Title: csgG Curli production assembly/transport component CsgG, Escherichia coli [P0AEA2]

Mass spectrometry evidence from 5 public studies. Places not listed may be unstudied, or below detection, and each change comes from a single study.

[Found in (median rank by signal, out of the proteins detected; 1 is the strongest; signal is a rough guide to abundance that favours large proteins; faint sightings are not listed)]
- biofilm | #520 of 2100 (2 studies, 310 to 720)

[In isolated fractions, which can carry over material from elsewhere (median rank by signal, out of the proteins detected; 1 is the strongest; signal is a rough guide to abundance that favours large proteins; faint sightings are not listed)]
- cultured cells, protein aggregates | #570 of 2400 (1 study)

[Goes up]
- Escherichia coli K-12 cells | editing-deficient IleRS vs wild-type IleRS, both with clpB deletion and norvaline added | 4.4× (n=4)
- Escherichia coli K-12 cells | norvaline added vs no addition, editing-deficient IleRS with clpB deletion | 2.4× (n=4)
- Escherichia coli K-12 cells | norvaline added vs no addition, editing-deficient IleRS | 1.8× (n=4)
- Escherichia coli K-12 MG1655 cells grown in Gutnick minimal medium and nitrogen-starved for 24 h | sdsR deletion vs wild type | 1.5× (n=3)

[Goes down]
- Escherichia coli cells grown in M9 minimal medium | glucose plus casamino acids vs glucose only, strain LY177 | quantified only in LY177 glucose (n=3)